Vitis vinifera Heat shock cognate 70 kDa protein (VIT_13s0019g01430)

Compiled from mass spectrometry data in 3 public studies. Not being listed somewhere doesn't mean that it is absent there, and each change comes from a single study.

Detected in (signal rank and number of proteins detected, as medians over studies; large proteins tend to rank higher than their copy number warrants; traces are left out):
* leaf petiole (Vitis vinifera with Grapevine red blotch virus) | rank 29 of 4000 (1 study)
* leaf petiole | rank 49 of 3900 (1 study)
* berry skin | rank 28 of 1000 (1 study)
* young leaf (Vitis vinifera with Grapevine red blotch virus) | rank 50 of 2400 (1 study)
* young leaf | rank 54 of 2400 (1 study)
* leaf (Vitis vinifera with Grapevine red blotch virus) | rank 77 of 3000 (1 study)
* leaf | rank 90 of 2900 (1 study)
* berry skin (Vitis vinifera with Vitis berlandieri with Vitis riparia) | rank 54 of 1000 (1 study)
* berry mesocarp | rank 66 of 1400 (1 study)
* berry skin (Vitis vinifera with Vitis labrusca) | rank 56 of 820 (1 study)